# BT_2493 ROK family transcriptional repressor, with glucokinase domain, Bacteroides thetaiotaomicron

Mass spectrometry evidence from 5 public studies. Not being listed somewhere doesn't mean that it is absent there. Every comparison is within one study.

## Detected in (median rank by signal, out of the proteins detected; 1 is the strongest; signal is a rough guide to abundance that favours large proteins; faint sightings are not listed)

- cultured cells (Bacteroides thetaiotaomicron with Agathobacter rectalis)	rank 48 of 2000 (1 study)
- cultured cells	rank 96 of 1900 (4 studies, 51 to 160)

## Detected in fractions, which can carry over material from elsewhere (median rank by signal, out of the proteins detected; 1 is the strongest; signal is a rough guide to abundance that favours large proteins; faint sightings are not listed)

- cultured cells, membranes	rank 450 of 3200 (1 study)

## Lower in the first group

- whole cells of Bacteroides thetaiotaomicron VPI-5482 | BT1221 (G6PDH) deletion vs wild type | 2.7× (n=6)
- whole cells of Bacteroides thetaiotaomicron VPI-5482 | rokA (glucokinase) deletion vs wild type | 31× (n=5)